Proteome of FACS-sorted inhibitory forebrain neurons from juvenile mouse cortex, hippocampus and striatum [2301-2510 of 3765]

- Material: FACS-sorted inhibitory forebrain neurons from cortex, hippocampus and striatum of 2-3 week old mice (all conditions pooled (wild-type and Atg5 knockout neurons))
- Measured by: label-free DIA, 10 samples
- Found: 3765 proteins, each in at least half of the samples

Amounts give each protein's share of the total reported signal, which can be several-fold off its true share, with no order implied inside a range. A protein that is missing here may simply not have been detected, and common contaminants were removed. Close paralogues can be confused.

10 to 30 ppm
- Aak1
- Abcf2
- Acap2
- Acot9
- Acox3
- Acp6
- Acsbg1
- Acsl3
- Adgre1
- Agps
- Aldh1b1
- Amfr
- Ankle2
- Apaf1
- Appl2
- Arid2
- Asns
- Atl3
- Atp8a1
- Bcr
- Bola1
- Brd2
- Brd4
- Calcoco1
- Camk4
- Cap2
- Cdk19
- Chmp2b
- Clns1a
- Clpx
- Commd3
- Cops7a
- Cops7b
- Cpq
- Csad
- Ctdp1
- Ctps2
- Ddx18
- Dennd10
- Dgkb
- Dgke
- Dhx29
- Diaph2
- Dock1
- Dock10
- Dyrk1a
- Eefsec
- Ehd1
- Eif2b1
- Eml2
- Ep300
- Erap1
- Eri3
- Exoc3
- Exoc4
- Fads2
- Fah
- Fam3c
- Fam98a
- Fiz1
- Fmnl1
- Frmd4a
- Gatad2a
- Gmds
- Gmpr
- Gopc
- Gse1
- Gsk3a
- Hars2
- Hexim1
- Hk2
- Hmox2
- Hspa14
- Idh3g
- Ilvbl
- Ina
- Ints4
- Ints7
- Irf2bp1
- Irf2bp2
- Irf2bpl
- Krr1
- Larp4
- Ldb1
- Lemd2
- Llgl1
- Lnpk
- Lss
- Lyn
- Man2b1
- Mapk8ip3
- Mark2
- Mbtd1
- Med23
- Men1
- Mia3
- Mindy2
- Morc3
- Mphosph8
- Mri1
- Mrps28
- Mrps5
- Mtmr9
- Naa35
- Nav1
- Ncaph
- Ncf1
- Nck1
- Ndufb10
- Ndufb7
- Nedd4l
- Nelfa
- Nemp1
- Nenf
- Ngef
- Nln
- Nmt2
- Npepl1
- Nr3c1
- Nrbp1
- Nsd3
- Nup43
- Oard1
- P4ha1
- Pcid2
- Pdcl
- Pde4dip
- Pfdn6
- Pfkp
- Phax
- Pitpnc1
- Plbd2
- Pnisr
- Pomgnt2
- Ppfia2
- Ppil2
- Ppp4r3b
- Ppp6r1
- Ppp6r3
- Prepl
- Prkcb
- Prpf40b
- Prrc1
- Psd3
- Ptp4a2/Ptp4a1
- Q3UE31 Uncharacterized protein KIAA0930 homolog
- Rab21
- Rab3il1
- Rab8b
- Rabggta
- Rbmx2
- Rdh14
- Reps1
- Rgs3
- Rnaseh2b
- Rnaseh2c
- Rngtt
- Rp2
- Rps6ka4
- Rps7
- Rragb/Rraga
- Sall3/Sall1
- Scaf8/Scaf4
- Sdf4
- Sec24a
- Seh1l
- Sh3bp1
- Sik3
- Slc25a13
- Smpd2
- Smpd4
- Snf8
- Spag9
- Spcs2
- Srgap3
- Steep1
- Stk24
- Stk4
- Sugp1
- Syk
- Tbce
- Tdrd3
- Thoc5
- Tjp1
- Tle5
- Tmem106b
- Tns3
- Tpm1
- Trappc4
- Trim46
- Trio
- Uap1l1
- Uckl1
- Uhrf2
- Usp19
- Usp4
- Vamp4
- Vamp7
- Vps18
- Vps33a
- Vps51
- Wdr11
- Wdr43
- Ybx3
- Yme1l1
- Ythdf3
- Zmiz2
- Znf219
- Znf704
- Zpr1